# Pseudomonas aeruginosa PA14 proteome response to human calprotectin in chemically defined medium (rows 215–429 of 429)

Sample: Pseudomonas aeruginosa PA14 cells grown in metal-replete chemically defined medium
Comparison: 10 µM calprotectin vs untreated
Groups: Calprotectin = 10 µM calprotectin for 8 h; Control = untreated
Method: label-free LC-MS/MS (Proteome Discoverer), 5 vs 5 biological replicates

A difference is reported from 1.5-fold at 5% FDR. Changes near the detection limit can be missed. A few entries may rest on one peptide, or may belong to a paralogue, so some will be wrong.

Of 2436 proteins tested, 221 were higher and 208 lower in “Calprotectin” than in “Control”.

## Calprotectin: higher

| gene or accession | accession | name | fold change | replicates agreeing |
| --- | --- | --- | --- | --- |
| PA14_09970 | PA14_09970 | type I ferripyoverdine receptor, FpvB | 2.1x | 5/5 |
| PA14_39500 | PA14_39500 | DUF4354 family protein | 2.1x | 5/5 |
| PA14_56080 | PA14_56080 | exonuclease I | 2.1x | 5/5 |
| PA14_45590 | PA14_45590 | two-component sensor | 2.1x | 5/5 |
| cca | Q02TH9 | Multifunctional CCA protein | 2.1x | 5/5 |
| PA14_25450 | PA14_25450 | hypothetical protein | 2.1x | 5/5 |
| PA14_72900 | PA14_72900 | lipoprotein | 2x | 5/5 |
| PA14_53420 | PA14_53420 | glutathione peroxidase | 2x | 5/5 |
| PA14_31240 | PA14_31240 | nrbE-like protein | 2x | 5/5 |
| PA14_51920 | PA14_51920 | acylphosphatase | 2x | 5/5 |
| PA14_15070 | PA14_15070 | outer membrane copper receptor OprC | 2x | 5/5 |
| argA | Q02EG0 | Amino-acid acetyltransferase | 1.9x | 5/5 |
| PA14_47610 | PA14_47610 | transcriptional regulator | 1.9x | 5/5 |
| PA14_56680 | PA14_56680 | ferrous iron transport protein B | 1.9x | 5/5 |
| PA14_38220 | PA14_38220 | Putative siderophore-interacting protein | 1.9x | 5/5 |
| PA14_29620 | PA14_29620 | anaerobic nitric oxide reductase transcriptional regulator | 1.9x | 5/5 |
| PA14_63050 | PA14_63050 | hypothetical protein | 1.9x | 5/5 |
| PA14_70060 | PA14_70060 | lipoprotein | 1.9x | 5/5 |
| plsY | Q02TI2 | Glycerol-3-phosphate acyltransferase | 1.9x | 5/5 |
| PA14_56850 | PA14_56850 | lipoprotein | 1.9x | 5/5 |
| PA14_08090 | PA14_08090 | phage tail tube protein | 1.9x | 5/5 |
| PA14_43300 | PA14_43300 | Putative esterase | 1.9x | 5/5 |
| hscB | Q02RW5 | Co-chaperone protein HscB homolog | 1.8x | 5/5 |
| PA14_12740 | PA14_12740 | DUF2076 domain-containing protein | 1.8x | 5/5 |
| PA14_18960 | PA14_18960 | type VI secretion lipase immunity Tli5A | 1.8x | 5/5 |
| PA14_48520 | PA14_48520 | membrane-bound lytic murein transglycosylase A | 1.8x | 4/5 |
| PA14_48770 | PA14_48770 | transcriptional regulator | 1.8x | 5/5 |
| PA14_41980 | PA14_41980 | Lipoprotein | 1.8x | 5/5 |
| PA14_57110 | PA14_57110 | Small-conductance mechanosensitive channel | 1.8x | 5/5 |
| PA14_52460 | PA14_52460 | Mg transporter MgtE | 1.8x | 5/5 |
| lasB | Q02RJ6 | Elastase | 1.8x | 5/5 |
| PA14_70160 | PA14_70160 | omega amino acid--pyruvate transaminase | 1.8x | 5/5 |
| PA14_70170 | PA14_70170 | (S)-ureidoglycine aminohydrolase cupin domain-containing protein | 1.8x | 5/5 |
| PA14_20770 | Q02QI1 | STAS-domain containing protein PA14_20770 | 1.8x | 5/5 |
| PA14_04030 | PA14_04030 | Putative lysophospholipase | 1.8x | 5/5 |
| PA14_33600 | PA14_33600 | Putative iron-regulated membrane protein | 1.8x | 5/5 |
| PA14_50270 | PA14_50270 | flagellar capping protein FliD | 1.8x | 5/5 |
| PA14_20600 | PA14_20600 | DUF3313 domain-containing protein | 1.8x | 5/5 |
| rnt | Q02QZ9 | Ribonuclease T | 1.7x | 4/5 |
| PA14_63160 | PA14_63160 | PmrB: two-component regulator system signal sensor kinase PmrB | 1.7x | 5/5 |
| queC | Q02ID8 | 7-cyano-7-deazaguanine synthase | 1.7x | 5/5 |
| PA14_45840 | PA14_45840 | YecA family protein | 1.7x | 5/5 |
| PA14_39630 | PA14_39630 | MotA/TolQ/ExbB proton channel domain-containing protein | 1.7x | 5/5 |
| PA14_06640 | PA14_06640 | acyl-CoA dehydrogenase | 1.7x | 5/5 |
| PA14_36550 | PA14_36550 | Biotin carboxylase | 1.7x | 5/5 |
| PA14_21640 | PA14_21640 | short chain dehydrogenase | 1.7x | 5/5 |
| PA14_03930 | PA14_03930 | polyamine transport protein | 1.7x | 5/5 |
| PA14_53810 | PA14_53810 | Activator of Hsp90 ATPase homologue 1/2-like C-terminal domain-containing protein | 1.7x | 5/5 |
| PA14_40080 | PA14_40080 | Uncharacterized protein | 1.7x | 5/5 |
| PA14_69850 | PA14_69850 | choline transporter | 1.7x | 5/5 |
| PA14_36570 | PA14_36570 | glycogen synthase | 1.7x | 5/5 |
| lgt | Q02U74 | Phosphatidylglycerol--prolipoprotein diacylglyceryl transferase | 1.7x | 5/5 |
| PA14_21700 | PA14_21700 | two-component sensor | 1.7x | 5/5 |
| PA14_25100 | PA14_25100 | DUF1653 domain-containing protein | 1.7x | 5/5 |
| PA14_31810 | PA14_31810 | thiol peroxidase | 1.7x | 5/5 |
| PA14_53230 | PA14_53230 | oxidoreductase | 1.7x | 5/5 |
| PA14_19140 | PA14_19140 | cyclohexadienyl dehydratase | 1.7x | 5/5 |
| PA14_45620 | PA14_45620 | two-component response regulator CheY | 1.7x | 5/5 |
| PA14_10210 | PA14_10210 | oxidoreductase | 1.7x | 5/5 |
| PA14_64360 | PA14_64360 | hypothetical protein | 1.7x | 5/5 |
| PA14_47460 | PA14_47460 | ribonuclease D | 1.7x | 5/5 |
| PA14_36710 | PA14_36710 | glycogen branching protein | 1.7x | 5/5 |
| PA14_41140 | PA14_41140 | peptidyl nucleoside antibiotic ABC transporter permease NppB | 1.7x | 5/5 |
| mraY | Q02H25 | Phospho-N-acetylmuramoyl-pentapeptide-transferase | 1.6x | 5/5 |
| PA14_33900 | PA14_33900 | aldehyde dehydrogenase | 1.6x | 5/5 |
| PA14_54510 | PA14_54510 | two-component response regulator | 1.6x | 5/5 |
| PA14_56690 | PA14_56690 | ferrous iron transport protein A | 1.6x | 5/5 |
| PA14_09890 | PA14_09890 | peptidyl-prolyl cis-trans isomerase C2 | 1.6x | 5/5 |
| PA14_56200 | PA14_56200 | lipoprotein | 1.6x | 5/5 |
| PA14_38500 | PA14_38500 | Putative transcriptional regulator, IclR family | 1.6x | 5/5 |
| PA14_53490 | PA14_53490 | acyltransferase | 1.6x | 5/5 |
| PA14_50630 | PA14_50630 | Lipoprotein | 1.6x | 5/5 |
| PA14_33160 | Q02MN4 | Uncharacterized protein PA14_33160 | 1.6x | 5/5 |
| PA14_29980 | PA14_29980 | NADH dehydrogenase subunit E | 1.6x | 5/5 |
| PA14_48160 | PA14_48160 | sensor/response regulator hybrid | 1.6x | 5/5 |
| aroB | Q02EX9 | 3-dehydroquinate synthase | 1.6x | 5/5 |
| PA14_52800 | PA14_52800 | acetyl-CoA synthetase | 1.6x | 5/5 |
| thiI | Q02EP8 | tRNA sulfurtransferase | 1.6x | 5/5 |
| PA14_72560 | PA14_72560 | transcriptional regulator np20 | 1.6x | 5/5 |
| PA14_25210 | PA14_25210 | 5'-methylthioadenosine phosphorylase | 1.6x | 5/5 |
| PA14_64440 | Q02FE6 | Oxaloacetate decarboxylase | 1.6x | 5/5 |
| PA14_08160 | PA14_08160 | lytic enzyme | 1.6x | 5/5 |
| PA14_41070 | PA14_41070 | Methyltransferase type 11 domain-containing protein | 1.6x | 5/5 |
| PA14_55200 | PA14_55200 | amidase | 1.6x | 5/5 |
| PA14_46240 | PA14_46240 | Putative mechanosensitive ion channel family protein | 1.6x | 5/5 |
| PA14_24970 | Q02PI7 | Probable lipid kinase YegS-like | 1.6x | 5/5 |
| PA14_15770 | PA14_15770 | NGG1p interacting factor NIF3 | 1.6x | 5/5 |
| PA14_11940 | PA14_11940 | Lon N-terminal domain-containing protein | 1.6x | 5/5 |
| PA14_22290 | PA14_22290 | hypothetical protein | 1.6x | 5/5 |
| PA14_61300 | PA14_61300 | chemotaxis transducer | 1.6x | 5/5 |
| PA14_62270 | PA14_62270 | hypothetical protein | 1.6x | 5/5 |
| PA14_44160 | PA14_44160 | ATP-NAD kinase | 1.6x | 5/5 |
| PA14_27730 | PA14_27730 | acyl-CoA dehydrogenase | 1.6x | 5/5 |
| PA14_53400 | PA14_53400 | oxidoreductase | 1.6x | 5/5 |
| rlpA | A0A0H2ZFV1 | Endolytic peptidoglycan transglycosylase RlpA | 1.6x | 5/5 |
| PA14_62290 | PA14_62290 | ABC transporter permease | 1.6x | 5/5 |
| PA14_44490 | PA14_44490 | transcriptional regulator Anr | 1.6x | 5/5 |
| PA14_08440 | PA14_08440 | short chain alcohol dehydrogenase | 1.6x | 5/5 |
| tyrS | Q02SV2 | Tyrosine--tRNA ligase | 1.6x | 5/5 |
| PA14_42010 | PA14_42010 | amidotransferase | 1.6x | 5/5 |
| PA14_62110 | PA14_62110 | sulfite oxidase subunit YedY | 1.5x | 5/5 |
| PA14_14130 | PA14_14130 | SnoaL-like domain-containing protein | 1.5x | 5/5 |
| PA14_72870 | PA14_72870 | aminotransferase | 1.5x | 5/5 |
| PA14_24760 | PA14_24760 | hypothetical protein | 1.5x | 5/5 |
| PA14_25420 | PA14_25420 | PilZ domain-containing protein | 1.5x | 5/5 |
| PA14_58060 | PA14_58060 | hypothetical protein | 1.5x | 5/5 |
| PA14_66480 | PA14_66480 | Putative ATPase nvolved in chromosome partitioning | 1.5x | 5/5 |
| PA14_45100 | PA14_45100 | hypothetical protein | 1.5x | 5/5 |
| PA14_71750 | PA14_71750 | LysR family transcriptional regulator | 1.5x | 5/5 |
| PA14_36605 | PA14_36605 | maltooligosyl trehalose synthase | 1.5x | 5/5 |
| PA14_08340 | PA14_08340 | anthranilate synthase component II | 1.5x | 5/5 |
| PA14_36590 | PA14_36590 | 4-alpha-glucanotransferase | 1.5x | 5/5 |
| PA14_69260 | PA14_69260 | isoprenoid biosynthesis protein with amidotransferase-like domain | 1.5x | 5/5 |
| PA14_16370 | PA14_16370 | Putative membrane protein | 1.5x | 5/5 |
| PA14_09380 | PA14_09380 | transporter | 1.5x | 5/5 |

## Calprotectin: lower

| gene or accession | accession | protein | fold change | replicates agreeing |
| --- | --- | --- | --- | --- |
| PA14_50900 | Q02IK5 | UPF0225 protein PA14_50900 | 1.8x | 5/5 |
| PA14_13130 | PA14_13130 | DUF1302 domain-containing protein | 1.8x | 5/5 |
| PA14_09530 | PA14_09530 | RND efflux membrane fusion protein | 1.8x | 5/5 |
| PA14_02220 | PA14_02220 | chemotaxis transducer | 1.8x | 5/5 |
| PA14_51360 | PA14_51360 | anthranilate synthase component I | 1.8x | 5/5 |
| PA14_44350 | PA14_44350 | cbb3-type cytochrome c oxidase subunit II | 1.8x | 5/5 |
| PA14_42980 | PA14_42980 | Putative ClpA/B-type protease | 1.8x | 5/5 |
| PA14_20080 | PA14_20080 | Putative membrane protein | 1.8x | 5/5 |
| PA14_13150 | PA14_13150 | transcriptional regulator | 1.8x | 5/5 |
| PA14_09520 | PA14_09520 | RND efflux transporter | 1.8x | 5/5 |
| PA14_07850 | PA14_07850 | ABC transporter substrate-binding protein | 1.8x | 5/5 |
| PA14_11810 | PA14_11810 | aldehyde dehydrogenase | 1.8x | 5/5 |
| PA14_07870 | PA14_07870 | ABC transporter substrate-binding protein | 1.8x | 5/5 |
| PA14_16180 | PA14_16180 | Flotillin family protein | 1.8x | 5/5 |
| PA14_42020 | PA14_42020 | hypothetical protein | 1.8x | 5/5 |
| PA14_02260 | PA14_02260 | two-component response regulator | 1.8x | 5/5 |
| PA14_55580 | PA14_55580 | heme oxygenase | 1.7x | 5/5 |
| PA14_20970 | PA14_20970 | cytochrome P450 | 1.7x | 5/5 |
| PA14_17400 | PA14_17400 | alcohol dehydrogenase | 1.7x | 5/5 |
| PA14_49520 | PA14_49520 | pyocin killing protein | 1.7x | 5/5 |
| PA14_24790 | PA14_24790 | outer membrane porin | 1.7x | 5/5 |
| dppA1 | A0A0H2ZGV2 | Di/tripeptide-binding protein 1 | 1.7x | 5/5 |
| PA14_22740 | PA14_22740 | Putative periplasmic inhibitor/zinc-resistance associated protein | 1.7x | 5/5 |
| PA14_48200 | PA14_48200 | enoyl-CoA hydratase | 1.7x | 5/5 |
| rsmG | Q02DE4 | Ribosomal RNA small subunit methyltransferase G | 1.7x | 5/5 |
| PA14_44290 | PA14_44290 | aconitate hydratase | 1.7x | 5/5 |
| PA14_56890 | PA14_56890 | multidrug efflux protein | 1.7x | 5/5 |
| ileS | Q02GB7 | Isoleucine--tRNA ligase | 1.7x | 5/5 |
| PA14_44420 | PA14_44420 | ferredoxin | 1.7x | 5/5 |
| PA14_48115 | PA14_48115 | alkaline protease secretion protein AprD | 1.7x | 5/5 |
| PA14_02180 | PA14_02180 | chemotaxis-specific methylesterase | 1.7x | 5/5 |
| PA14_36810 | PA14_36810 | hydroperoxidase II | 1.7x | 5/5 |
| PA14_22960 | PA14_22960 | two-component sensor | 1.7x | 5/5 |
| PA14_09420 | PA14_09420 | phenazine biosynthesis protein | 1.7x | 5/5 |
| PA14_16800 | PA14_16800 | efflux transmembrane protein | 1.7x | 5/5 |
| PA14_35760 | PA14_35760 | N-acetyltransferase domain-containing protein | 1.7x | 5/5 |
| PA14_38260 | PA14_38260 | YjiS-like domain-containing protein | 1.7x | 5/5 |
| PA14_29600 | PA14_29600 | 6-pyruvoyl-tetrahydropterin synthase | 1.7x | 5/5 |
| PA14_16330 | PA14_16330 | WG repeat-containing protein | 1.7x | 5/5 |
| miaB | Q02SE8 | tRNA-2-methylthio-N(6)-dimethylallyladenosine synthase | 1.7x | 5/5 |
| PA14_64050 | PA14_64050 | two-component response regulator | 1.7x | 5/5 |
| PA14_23010 | PA14_23010 | ABC transporter ATP-binding protein | 1.7x | 5/5 |
| PA14_12060 | PA14_12060 | penicillin-binding protein 2 | 1.7x | 5/5 |
| PA14_15840 | PA14_15840 | L,D-TPase catalytic domain-containing protein | 1.7x | 5/5 |
| PA14_29270 | PA14_29270 | outer membrane lipoprotein | 1.7x | 5/5 |
| PA14_52980 | PA14_52980 | transcriptional regulator PhhR | 1.7x | 5/5 |
| dppF | A0A0H2ZH52 | Di/tripeptide transport ATP-binding protein DppF | 1.7x | 5/5 |
| PA14_22990 | PA14_22990 | ABC sugar transporter permease | 1.7x | 5/5 |
| PA14_10540 | PA14_10540 | iron-sulfur cluster-binding protein | 1.7x | 5/5 |
| PA14_03700 | PA14_03700 | sulfate-binding protein | 1.6x | 5/5 |
| PA14_72810 | PA14_72810 | Putative acyl-CoA thioester hydrolase | 1.6x | 5/5 |
| PA14_49280 | PA14_49280 | transglycosylase | 1.6x | 5/5 |
| PA14_07530 | PA14_07530 | DNA primase | 1.6x | 5/5 |
| PA14_09490 | PA14_09490 | phenazine-specific methyltransferase | 1.6x | 5/5 |
| PA14_50550 | PA14_50550 | leucine/isoleucine/valine transporter ATP-binding subunit | 1.6x | 5/5 |
| PA14_53970 | PA14_53970 | aconitate hydratase | 1.6x | 5/5 |
| PA14_31470 | PA14_31470 | AMP-binding protein | 1.6x | 5/5 |
| PA14_70600 | PA14_70600 | HU family DNA-binding protein | 1.6x | 5/5 |
| PA14_35370 | PA14_35370 | transcriptional regulator PtxS | 1.6x | 5/5 |
| PA14_29160 | PA14_29160 | VWA domain-containing protein | 1.6x | 5/5 |
| PA14_09410 | PA14_09410 | pyrodoxamine 5'-phosphate oxidase | 1.6x | 5/5 |
| PA14_64280 | PA14_64280 | branched-chain amino acid ABC transporter permease | 1.6x | 5/5 |
| PA14_58090 | PA14_58090 | YhdP central domain-containing protein | 1.6x | 5/5 |
| PA14_56780 | PA14_56780 | superoxide dismutase | 1.6x | 5/5 |
| PA14_18120 | PA14_18120 | methylmalonate-semialdehyde dehydrogenase | 1.6x | 5/5 |
| PA14_13950 | PA14_13950 | Uncharacterized protein | 1.6x | 5/5 |
| PA14_39320 | PA14_39320 | membrane protein component of ABC ribose transporter | 1.6x | 5/5 |
| PA14_23060 | PA14_23060 | DNA-binding transcriptional regulator HexR | 1.6x | 5/5 |
| PA14_33220 | PA14_33220 | HlyD family secretion protein | 1.6x | 5/5 |
| PA14_10770 | PA14_10770 | sensor/response regulator hybrid | 1.6x | 5/5 |
| PA14_71900 | PA14_71900 | YjiS-like domain-containing protein | 1.6x | 5/5 |
| PA14_13140 | PA14_13140 | DUF1329 domain-containing protein | 1.6x | 5/5 |
| PA14_45290 | PA14_45290 | cytochrome C-type biogenesis protein CcmH | 1.6x | 5/5 |
| PA14_67440 | PA14_67440 | N-formimino-L-glutamate deiminase | 1.6x | 5/5 |
| PA14_53910 | PA14_53910 | phospholipid methyltransferase | 1.6x | 5/5 |
| PA14_48090 | PA14_48090 | alkaline protease secretion outer membrane protein AprF precursor | 1.6x | 5/5 |
| PA14_35470 | PA14_35470 | XRE family transcriptional regulator | 1.6x | 5/5 |
| PA14_68260 | PA14_68260 | c4-dicarboxylate-binding protein | 1.6x | 5/5 |
| PA14_09540 | PA14_09540 | hypothetical protein | 1.5x | 5/5 |
| PA14_51880 | PA14_51880 | basic amino acid, basic peptide and imipenem outer membrane porin OprD precursor | 1.5x | 5/5 |
| PA14_00910 | PA14_00910 | Type VI secretion system membrane subunit TssM | 1.5x | 5/5 |
| cysD | Q02GZ8 | Sulfate adenylyltransferase subunit 2 | 1.5x | 5/5 |
| hldD | Q02QH1 | ADP-L-glycero-D-manno-heptose-6-epimerase | 1.5x | 5/5 |
| PA14_01100 | PA14_01100 |  | 1.5x | 5/5 |
| PA14_23070 | PA14_23070 | glucose-6-phosphate 1-dehydrogenase | 1.5x | 5/5 |
| PA14_25840 | PA14_25840 | electron transfer flavoprotein-ubiquinone oxidoreductase | 1.5x | 5/5 |
| rpmA | Q02GB0 | Large ribosomal subunit protein bL27 | 1.5x | 5/5 |
| PA14_21010 | PA14_21010 | FAD-dependent monooxygenase | 1.5x | 5/5 |
| PA14_35500 | PA14_35500 | branched-chain alpha-keto acid dehydrogenase subunit E2 | 1.5x | 5/5 |
| mutM | Q02U58 | Formamidopyrimidine-DNA glycosylase | 1.5x | 5/5 |
| tgt | Q02RX7 | Queuine tRNA-ribosyltransferase | 1.5x | 5/5 |
| PA14_69280 | Q02EB7 | UPF0178 protein PA14_69280 | 1.5x | 5/5 |
| PA14_22910 | PA14_22910 | phosphogluconate dehydratase | 1.5x | 5/5 |
| PA14_58270 | PA14_58270 | DUF2138 domain-containing protein | 1.5x | 5/5 |
| PA14_11270 | PA14_11270 | outer membrane protein OprG precursor | 1.5x | 5/5 |
| PA14_15100 | PA14_15100 | Putative peptidase | 1.5x | 5/5 |
| PA14_49480 | PA14_49480 | ABC transporter domain-containing protein | 1.5x | 5/5 |
| ribA | Q02SL4 | GTP cyclohydrolase-2 | 1.5x | 5/5 |
| PA14_24290 | PA14_24290 | glycine betaine transmethylase | 1.5x | 5/5 |
| nfuA | Q02KZ2 | Fe/S biogenesis protein NfuA | 1.5x | 5/5 |